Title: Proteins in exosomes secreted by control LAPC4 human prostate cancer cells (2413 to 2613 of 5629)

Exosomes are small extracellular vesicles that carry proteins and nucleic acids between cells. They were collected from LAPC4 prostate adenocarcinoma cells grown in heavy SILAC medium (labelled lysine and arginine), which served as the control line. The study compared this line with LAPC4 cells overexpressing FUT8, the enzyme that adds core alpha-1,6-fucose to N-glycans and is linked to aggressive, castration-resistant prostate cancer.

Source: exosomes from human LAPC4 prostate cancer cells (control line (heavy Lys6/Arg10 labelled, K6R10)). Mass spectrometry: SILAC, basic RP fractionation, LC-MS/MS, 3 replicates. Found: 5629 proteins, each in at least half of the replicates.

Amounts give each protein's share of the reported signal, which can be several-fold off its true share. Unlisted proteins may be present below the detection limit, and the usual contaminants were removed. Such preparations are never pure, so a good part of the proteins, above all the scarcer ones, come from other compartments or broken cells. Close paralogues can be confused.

gene	name	share (ppm)	detected_in	known_location
ERH	Enhancer of rudimentary homolog	27	3/3	nucleus
APAF1	Apoptotic protease-activating factor 1	27	3/3	cytoplasm
MET	Hepatocyte growth factor receptor	27	3/3	membrane and secreted
FRYL	Protein furry homolog-like	27	3/3	
WARS2	Tryptophan--tRNA ligase, mitochondrial	26	3/3	mitochondrion
QTRT1	Queuine tRNA-ribosyltransferase catalytic subunit 1	26	3/3	cytoplasm and mitochondrion
CD46	Membrane cofactor protein	26	3/3	cytoplasmic vesicle and secretory vesicle
RGS19	Regulator of G-protein signaling 19	26	3/3	membrane
SYNE2	Nesprin-2	26	3/3	nucleus and sarcoplasmic reticulum membrane
GNG2	Guanine nucleotide-binding protein G(I)/G(S)/G(O) subunit gamma-2	26	3/3	cell membrane
PLCH1	1-phosphatidylinositol 4,5-bisphosphate phosphodiesterase eta-1	26	3/3	cytoplasm and membrane
FADD	FAS-associated death domain protein	26	3/3	cytoplasm
EMILIN3	EMILIN-3	26	3/3	secreted and extracellular space
KIAA2013	Uncharacterized protein KIAA2013	26	3/3	membrane
VASN	Vasorin	26	3/3	membrane and secreted
DSC2	Desmocollin-2	26	3/3	cell membrane and cell junction
ERLEC1	Endoplasmic reticulum lectin 1	26	3/3	endoplasmic reticulum
POLA2	DNA polymerase alpha subunit B	26	3/3	nucleus
DDX18	ATP-dependent RNA helicase DDX18	26	3/3	nucleus and nucleolus
RIC8A	Chaperone Ric-8A	26	3/3	cytoplasm and cell cortex
ALG5	Dolichyl-phosphate beta-glucosyltransferase	26	3/3	endoplasmic reticulum
ARPC5	Actin-related protein 2/3 complex subunit 5	26	3/3	cytoplasm and cytoskeleton
KIFC1	Kinesin-like protein KIFC1	26	3/3	nucleus and cytoplasm
TRMT2B	tRNA (uracil-5-)-methyltransferase homolog B	26	3/3	mitochondrion
PAFAH1B3	Platelet-activating factor acetylhydrolase IB subunit alpha1	26	3/3	cytoplasm
SRPRA	Signal recognition particle receptor subunit alpha	26	3/3	endoplasmic reticulum
PUF60	Poly(U)-binding-splicing factor PUF60	26	3/3	nucleus
WFS1	Wolframin	26	3/3	endoplasmic reticulum and cytoplasmic vesicle
LSS	Lanosterol synthase	26	3/3	endoplasmic reticulum
NUP107	Nuclear pore complex protein Nup107	26	3/3	nucleus and nuclear pore complex
PTRHD1	Putative peptidyl-tRNA hydrolase PTRHD1	26	3/3	
PLS1	Plastin-1	26	3/3	cytoplasm and cell projection
MRPL4	Large ribosomal subunit protein uL4m	26	3/3	mitochondrion
TTC28	Tetratricopeptide repeat protein 28	26	3/3	cytoplasm and cytoskeleton
SNAP29	Synaptosomal-associated protein 29	26	3/3	cytoplasm and Golgi
CTNNAL1	Alpha-catulin	26	3/3	cytoplasm and cytoskeleton
STK38L	Serine/threonine-protein kinase 38-like	26	3/3	cytoplasm and cytoskeleton
SRGAP1	SLIT-ROBO Rho GTPase-activating protein 1	26	3/3	
NFU1	NFU1 iron-sulfur cluster scaffold homolog, mitochondrial	26	3/3	mitochondrion and cytoplasm
HTATIP2	Protein HTATIP2	26	3/3	cytoplasm
FAF1	FAS-associated factor 1	26	3/3	nucleus
GK/GK3	Glycerol kinase	25	3/3	mitochondrion and nucleus
GAP43	Neuromodulin	25	3/3	cell membrane and cell projection
S100A13	Protein S100-A13	25	3/3	cytoplasm and secreted
OSTC	Oligosaccharyltransferase complex subunit OSTC	25	3/3	endoplasmic reticulum and membrane
HSDL1	Inactive hydroxysteroid dehydrogenase-like protein 1	25	3/3	mitochondrion
SRSF4	Serine/arginine-rich splicing factor 4	25	3/3	nucleus
EEPD1	Endonuclease/exonuclease/phosphatase family domain-containing protein 1	25	3/3	
ARFGEF2	Brefeldin A-inhibited guanine nucleotide-exchange protein 2	25	3/3	cytoplasm and membrane
ANKRD26	Ankyrin repeat domain-containing protein 26	25	3/3	
ROR2	Tyrosine-protein kinase transmembrane receptor ROR2	25	3/3	cell membrane
LRRC8E	Volume-regulated anion channel subunit LRRC8E	25	3/3	cell membrane and endoplasmic reticulum
EGFL7	Epidermal growth factor-like protein 7	25	3/3	secreted and extracellular space
EIF2B5	Translation initiation factor eIF2B subunit epsilon	25	3/3	cytoplasm and cytosol
POGZ	Pogo transposable element with ZNF domain	25	3/3	nucleus and chromosome
EIF1	Eukaryotic translation initiation factor 1	25	3/3	cytoplasm
PLSCR3	Phospholipid scramblase 3	25	3/3	mitochondrion and nucleus
SF3A1	Splicing factor 3A subunit 1	25	3/3	nucleus
NDUFA11	NADH dehydrogenase [ubiquinone] 1 alpha subcomplex subunit 11	25	3/3	mitochondrion
RBBP4	Histone-binding protein RBBP4	25	3/3	nucleus and chromosome
CIAO2B	Cytosolic iron-sulfur assembly component 2B	25	3/3	nucleus and cytoplasm
ERI3	ERI1 exoribonuclease 3	25	3/3	
AMPD2	AMP deaminase 2	25	3/3	
HECTD1	E3 ubiquitin-protein ligase HECTD1	25	3/3	
SWAP70	Switch-associated protein 70	25	3/3	cytoplasm and cell membrane
COQ9	Ubiquinone biosynthesis protein COQ9, mitochondrial	25	3/3	mitochondrion
AASS	Alpha-aminoadipic semialdehyde synthase, mitochondrial	25	3/3	mitochondrion
NUDT11/NUDT10	Diphosphoinositol polyphosphate phosphohydrolase 3-beta	25	3/3	cytoplasm
DNPH1	5-hydroxymethyl-dUMP N-hydrolase	25	3/3	cytoplasm and nucleus
NHSL3	NHS-like protein 3	25	3/3	
MRPS18B	Small ribosomal subunit protein mS40	25	3/3	mitochondrion
NCAPG2	Condensin-2 complex subunit G2	25	3/3	nucleus
TOR1AIP2	Torsin-1A-interacting protein 2	25	3/3	endoplasmic reticulum and nucleus
SLITRK5	SLIT and NTRK-like protein 5	25	3/3	membrane
ATG4B	Cysteine protease ATG4B	25	3/3	cytoplasm and cytosol
MRPS12	Small ribosomal subunit protein uS12m	25	3/3	mitochondrion
SMURF2	E3 ubiquitin-protein ligase SMURF2	25	3/3	nucleus and cytoplasm
TAB1	TGF-beta-activated kinase 1 and MAP3K7-binding protein 1	25	3/3	cytoplasm and cytosol
TMX4	Thioredoxin-related transmembrane protein 4	25	3/3	nucleus and endoplasmic reticulum
PIGS	GPI-anchor transamidase component PIGS	25	3/3	endoplasmic reticulum
ADPRS	ADP-ribosylhydrolase ARH3	25	2/3	nucleus and cytoplasm
TMX3	Protein disulfide-isomerase TMX3	25	3/3	endoplasmic reticulum
COQ5	2-methoxy-6-polyprenyl-1,4-benzoquinol methylase, mitochondrial	25	3/3	mitochondrion
NPLOC4	Nuclear protein localization protein 4 homolog	25	3/3	cytoplasm and cytosol
BCCIP	BRCA2 and CDKN1A-interacting protein	25	3/3	nucleus and cytoplasm
GALNT7	N-acetylgalactosaminyltransferase 7	25	3/3	Golgi
NYNRIN	Protein NYNRIN	25	3/3	membrane
RIOK2	Serine/threonine-protein kinase RIO2	25	3/3	cytoplasm
PSME2	Proteasome activator complex subunit 2	25	3/3	
NOS1AP	Carboxyl-terminal PDZ ligand of neuronal nitric oxide synthase protein	25	3/3	cell projection and filopodium
MT-ATP8	ATP synthase F(0) complex subunit 8	25	3/3	mitochondrion
ELP3	Elongator complex protein 3	25	3/3	cytoplasm and nucleus
MCAT	Malonyl-CoA-acyl carrier protein transacylase, mitochondrial	25	3/3	mitochondrion
TUBGCP3	Gamma-tubulin complex component 3	25	3/3	cytoplasm and cytoskeleton
PODXL	Podocalyxin	24	3/3	apical cell membrane and cell projection
MIA3	Transport and Golgi organization protein 1 homolog	24	3/3	endoplasmic reticulum
TIGAR	Fructose-2,6-bisphosphatase TIGAR	24	3/3	cytoplasm and nucleus
MRPS25	Small ribosomal subunit protein mS25	24	3/3	mitochondrion
TOMM70	Mitochondrial import receptor subunit TOM70	24	3/3	mitochondrion
PRR14L	Protein PRR14L	24	3/3	
CEBPZ	CCAAT/enhancer-binding protein zeta	24	3/3	nucleus
VPS13C	Intermembrane lipid transfer protein VPS13C	24	3/3	mitochondrion and lipid droplet
KIF4A	Chromosome-associated kinesin KIF4A	24	3/3	nucleus and cytoplasm
ASPSCR1	Tether containing UBX domain for GLUT4	24	3/3	endomembrane system and endoplasmic reticulum
DCUN1D5	DCN1-like protein 5	24	3/3	nucleus and cytoplasm
TELO2	Telomere length regulation protein TEL2 homolog	24	3/3	cytoplasm and membrane
LEMD2	LEM domain-containing protein 2	24	3/3	nucleus and cytoplasm
CTNNBL1	Beta-catenin-like protein 1	24	3/3	nucleus and cytoplasm
ATP5F1EP2/ATP5F1E	ATP synthase subunit epsilon-like protein, mitochondrial	24	3/3	mitochondrion
GHITM	Growth hormone-inducible transmembrane protein	24	3/3	mitochondrion
DST	Dystonin	24	3/3	cytoplasm and cytoskeleton
GPRIN1	G protein-regulated inducer of neurite outgrowth 1	24	3/3	cell membrane and cell projection
SLC30A7	Zinc transporter 7	24	3/3	Golgi and cytoplasmic vesicle
NDUFV2	NADH dehydrogenase [ubiquinone] flavoprotein 2, mitochondrial	24	3/3	mitochondrion
SEC23B	Protein transport protein Sec23B	24	3/3	cytoplasmic vesicle and copii-coated vesicle membrane
TJP1	Tight junction protein 1	24	3/3	cell membrane and cell junction
BID	BH3-interacting domain death agonist	24	3/3	cytoplasm and mitochondrion
SMURF1	E3 ubiquitin-protein ligase SMURF1	24	3/3	cytoplasm and cell membrane
ZC3H10	Zinc finger CCCH domain-containing protein 10	24	3/3	nucleus
PRPSAP1	Phosphoribosyl pyrophosphate synthase-associated protein 1	24	3/3	
MRPS30	Large ribosomal subunit protein mL65	24	3/3	mitochondrion
MTMR12	Myotubularin-related protein 12	24	3/3	cytoplasm and sarcoplasmic reticulum
BCKDHB	2-oxoisovalerate dehydrogenase subunit beta, mitochondrial	24	3/3	mitochondrion
PSMF1	Proteasome inhibitor PI31 subunit	24	3/3	cytoplasm and endoplasmic reticulum
GORASP2	Golgi reassembly-stacking protein 2	24	3/3	Golgi and endoplasmic reticulum
RAE1	mRNA export factor RAE1	24	3/3	cytoplasm and nucleus
NUBP1	Cytosolic Fe-S cluster assembly factor NUBP1	24	3/3	cytoplasm and nucleus
OGA	Protein O-GlcNAcase	24	3/3	nucleus and cytoplasm
FNBP1	Formin-binding protein 1	24	3/3	cytoplasm and cytoskeleton
UBQLN2	Ubiquilin-2	24	3/3	cytoplasm and nucleus
MTSS1	Protein MTSS 1	24	2/3	cytoplasm and cytoskeleton
NEK9	Serine/threonine-protein kinase Nek9	24	3/3	cytoplasm and nucleus
ITGB8	Integrin beta-8	24	3/3	cell membrane
DAB2	Disabled homolog 2	23	3/3	cytoplasm and cytoplasmic vesicle
STX5	Syntaxin-5	23	3/3	endoplasmic reticulum and Golgi
CMAS	N-acylneuraminate cytidylyltransferase	23	3/3	nucleus
MKRN2	E3 ubiquitin-protein ligase makorin-2	23	3/3	cytoplasm and nucleus
LYPLA2	Acyl-protein thioesterase 2	23	3/3	cytoplasm
COPZ1	Coatomer subunit zeta-1	23	3/3	cytoplasm and Golgi
WDR70	WD repeat-containing protein 70	23	3/3	
RTCA	RNA 3'-terminal phosphate cyclase	23	3/3	nucleus and nucleoplasm
DFFA	DNA fragmentation factor subunit alpha	23	3/3	cytoplasm
THOC5	THO complex subunit 5	23	3/3	nucleus and cytoplasm
CPPED1	Serine/threonine-protein phosphatase CPPED1	23	3/3	cytoplasm
NOLC1	Nucleolar and coiled-body phosphoprotein 1	23	3/3	nucleus and nucleolus
MBTPS2	Membrane-bound transcription factor site-2 protease	23	3/3	membrane and cytoplasm
PRPS2	Ribose-phosphate pyrophosphokinase 2	23	3/3	
CERS2	Ceramide synthase 2	23	3/3	endoplasmic reticulum
GNG4	Guanine nucleotide-binding protein G(I)/G(S)/G(O) subunit gamma-4	23	3/3	cell membrane
ZW10	Centromere/kinetochore protein zw10 homolog	23	3/3	cytoplasm and endoplasmic reticulum
MAP1B	Microtubule-associated protein 1B	23	3/3	cytoplasm and cytoskeleton
C2CD2	C2 domain-containing protein 2	23	2/3	membrane
RAB9A	Ras-related protein Rab-9A	23	3/3	cell membrane and endoplasmic reticulum
TPR	Nucleoprotein TPR	23	3/3	nucleus and nuclear pore complex
TFIP11	Tuftelin-interacting protein 11	23	3/3	cytoplasm and nucleus
FKBP3	Peptidyl-prolyl cis-trans isomerase FKBP3	23	3/3	nucleus
TOMM7	Mitochondrial import receptor subunit TOM7 homolog	23	3/3	mitochondrion
MGMT	Methylated-DNA--protein-cysteine methyltransferase	23	3/3	nucleus
ADAM15	Disintegrin and metalloproteinase domain-containing protein 15	23	3/3	endomembrane system and cell junction
NDUFS5	NADH dehydrogenase [ubiquinone] iron-sulfur protein 5	23	3/3	mitochondrion
PTBP3	Polypyrimidine tract-binding protein 3	23	3/3	
SACS	Sacsin	23	3/3	cytoplasm
SYT1	Synaptotagmin-1	23	3/3	cytoplasmic vesicle and secretory vesicle membrane
C3	Complement C3	23	3/3	secreted and cell surface
MRPS15	Small ribosomal subunit protein uS15m	23	3/3	mitochondrion
PBRM1	Protein polybromo-1	23	3/3	nucleus
COPS5	COP9 signalosome complex subunit 5	22	3/3	cytoplasm and cytosol
TMEM106B	Transmembrane protein 106B	22	3/3	late endosome membrane and lysosome
ARFGAP1	ADP-ribosylation factor GTPase-activating protein 1	22	3/3	cytoplasm and Golgi
CDC16	Cell division cycle protein 16 homolog	22	3/3	cytoplasm and cytoskeleton
CSRP2	Cysteine and glycine-rich protein 2	22	3/3	nucleus
PAPOLA/PAPOLB	Poly(A) polymerase alpha	22	3/3	cytoplasm and nucleus
SNX4	Sorting nexin-4	22	3/3	early endosome membrane
DNAJC3	DnaJ homolog subfamily C member 3	22	3/3	endoplasmic reticulum
THNSL1	Threonine synthase-like 1	22	3/3	
PAN3	PAN2-PAN3 deadenylation complex subunit PAN3	22	3/3	cytoplasm and p-body
DDX27	Probable ATP-dependent RNA helicase DDX27	22	3/3	nucleus and nucleolus
CRAT	Carnitine O-acetyltransferase	22	3/3	endoplasmic reticulum and peroxisome
CMTM7	CKLF-like MARVEL transmembrane domain-containing protein 7	22	3/3	membrane
ATAD2	ATPase family AAA domain-containing protein 2	22	3/3	nucleus
SLC6A11	Sodium- and chloride-dependent GABA transporter 3	22	3/3	cell membrane
MMP14	Matrix metalloproteinase-14	22	3/3	cell membrane and melanosome
COG4	Conserved oligomeric Golgi complex subunit 4	22	3/3	cytoplasm and cytosol
ZFPL1	Zinc finger protein-like 1	22	3/3	Golgi
PUS1	Pseudouridylate synthase 1 homolog	22	3/3	mitochondrion and nucleus
MSH3	DNA mismatch repair protein Msh3	22	3/3	
UNC5B	Netrin receptor UNC5B	22	3/3	cell membrane and membrane raft
RBM25	RNA-binding protein 25	22	3/3	nucleus and cytoplasm
CHERP	Calcium homeostasis endoplasmic reticulum protein	22	3/3	cytoplasm and perinuclear region
ARL8A	ADP-ribosylation factor-like protein 8A	22	3/3	late endosome membrane and lysosome
TXNL1	Thioredoxin-like protein 1	22	3/3	cytoplasm and nucleus
LRBA	Lipopolysaccharide-responsive and beige-like anchor protein	22	3/3	cell membrane and endoplasmic reticulum
POLR1A	DNA-directed RNA polymerase I subunit RPA1	22	3/3	nucleus and nucleolus
NT5DC3	5'-nucleotidase domain-containing protein 3	22	3/3	
ATRN	Attractin	22	3/3	cell membrane and secreted
BYSL	Bystin	22	3/3	cytoplasm and nucleus
ATP6V1D	V-type proton ATPase subunit D	22	3/3	membrane and cytoplasmic vesicle
TKFC	Triokinase/FMN cyclase	22	3/3	
MICALL1	MICAL-like protein 1	22	3/3	recycling endosome membrane and late endosome membrane
SLC26A2	Sulfate transporter	22	3/3	cell membrane and apical cell membrane
ACIN1	Apoptotic chromatin condensation inducer in the nucleus	22	3/3	nucleus and nucleoplasm